Small polar metabolites and lipids in gastrocnemius muscle of sedentary adult male rats (HILIC positive mode)

Sedentary 6-month-old male F344 rats from an endurance training study supplied this gastrocnemius muscle. As controls, they spent 8 weeks being placed briefly each day on a treadmill that did not move. Extracts of powdered muscle were run on hydrophilic interaction chromatography coupled to positive-mode mass spectrometry, which captures polar metabolites, amino acids, acylcarnitines and phospholipids.

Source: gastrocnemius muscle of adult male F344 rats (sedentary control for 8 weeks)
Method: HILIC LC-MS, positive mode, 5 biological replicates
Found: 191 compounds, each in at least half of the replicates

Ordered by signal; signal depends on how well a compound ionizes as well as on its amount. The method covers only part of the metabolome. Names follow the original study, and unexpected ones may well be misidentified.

1. Anserine
2. Leucine
3. Phosphocholine
4. Isoleucine
5. Carnitine
6. PC O-38:6
7. Creatine
8. PE P-38:6
9. PC 36:2
10. Carnosine
11. beta-Alanine
12. CAR 2:0
13. PC P-38:7
14. Taurine
15. SM with a 18:0 acyl chain
16. PE 40:6
17. PE P-40:7
18. ADMA
19. PE P-38:7
20. SDMA
21. Betaine
22. PE 38:4
23. Pantothenic acid
24. PE 38:6
25. Glutamine
26. PE 36:2
27. SM 34:1;O2
28. Nicotinamide
29. Glycerophosphocholine
30. LPC 16:0
31. PE 36:4
32. PC 34:3
33. Creatinine
34. PC 30:0
35. PE P-38:5
36. PC O-36:5
37. Arginine
38. PE 34:2
39. Proline
40. Choline
41. Histamine
42. LPC 18:0
43. Lysine
44. SM with a 18:1 acyl chain
45. PE 34:0
46. Adenosine
47. Gamma-butyrobetaine
48. PC O-34:3
49. PE P-36:5
50. 5'-Methylthioadenosine
51. N6,N6,N6-Trimethyllysine
52. Biliverdin
53. PC 32:2
54. Pseudouridine
55. Phenylacetylglycine
56. N-Carbamoyl-beta-alanine
57. Histidine
58. N6-Acetyllysine
59. Deoxycytidine
60. PE P-34:2
61. Hippuric acid
62. CAR DC 3:0;Me
63. PE P-36:3
64. 3-Methylhistidine
65. Cer 18:1;O2/24:1
66. Guanidoacetic acid
67. Proline betaine
68. PE P-34:3
69. Alanine
70. Valine
71. Inosine
72. SM 38:1;O2
73. LPC 18:2
74. SM 40:1;O2
75. GABA
76. CAR 4:0;OH
77. Urocanic acid
78. CAR 16:0
79. CAR 4:0
80. LPC 20:4
81. Glutathione
82. Hydroxyproline
83. PC 34:4
84. SM with a 22:1 acyl chain
85. CAR 3:0
86. Citrulline
87. Trigonelline
88. SM 34:2;O2
89. Glutamyl-lysine
90. LPE 18:0
91. Glycine
92. Sphingosine
93. 3-Guanidinopropionic acid
94. Uric acid
95. 1-Methylnicotinamide
96. Tyrosine
97. Methionine
98. LPC 18:1
99. Glutamic acid
100. Cer 18:1;O2/16:0
101. 5-Methylcytidine
102. LPE 22:6
103. Tryptophan
104. CAR 18:1
105. CAR 5:0
106. Asparagine
107. LPE 18:3
108. CAR 18:2
109. LPC 22:6
110. CAR 3:0;DC
111. N-Acetylornithine
112. Cytidine
113. Aspartic acid
114. LPC 18:3
115. S-Methylcysteine S-oxide
116. S-Adenosylmethionine
117. NMMA
118. LPE 16:0
119. Threonine
120. CAR 14:0
121. Imidazolepropionic acid
122. Linoleoyl ethanolamide
123. LPE 20:0
124. N-Acetylleucine
125. Hypotaurine
126. PS P-36:3
127. PS P-36:2
128. Dimethylglycine
129. 4-Guanidinobutanoic acid
130. CAR 18:0
131. Allantoin
132. N4-Acetylcytidine
133. 5-Methylcytosine
134. Acetylcholine
135. CAR 14:1
136. LPC 22:5
137. LPE 20:4
138. 1-Methyladenosine
139. LPC 16:1
140. N6-Methyllysine
141. Serotonin
142. Thiamine
143. Pipecolic acid
144. N1-Methyl-2-pyridone-5-carboxamide
145. CAR 12:0
146. Ornithine
147. Kynurenic acid
148. Serine
149. Sphinganine
150. Guanosine
151. LPE 18:1
152. Homoarginine
153. LPC P-18:1
154. 3-Methylhistamine
155. CAR 14:2
156. N1-Acetylspermidine
157. LPC 22:4
158. CAR 6:0
159. CAR 10:0
160. Xanthine
161. CAR 18:1;OH
162. LPC 14:0
163. LPE 18:2
164. CAR 8:0
165. Putrescine
166. N-Methylproline
167. Imidazoleacetic acid
168. CAR 5:1
169. 7-Methylguanine
170. Pro-Gly
171. Phytosphingosine
172. CAR 16:0;OH
173. Retinol
174. N-Acetylaspartic acid
175. Arachidoyl ethanolamide
176. LPC 24:0
177. CAR 12:1
178. CAR 20:4
179. Ala-Ala
180. Methylguanidine
181. Methylimidazoleacetic acid
182. 21-Deoxycortisol
183. Cadaverine
184. N6,N6-Dimethyllysine
185. N-Lauroylglycine
186. CAR 7:0
187. Acisoga
188. N-Acetylmethionine
189. Methionine sulfoxide
190. 1-Methylhistamine
191. N-alpha-Acetylarginine

Anserine leads the list, followed closely by leucine and phosphocholine. Carnitine, acetylcarnitine, creatine, taurine and plasmalogen phospholipids are also among the strongest signals. Because ionization efficiency differs between compounds, these ranks do not translate directly into concentrations.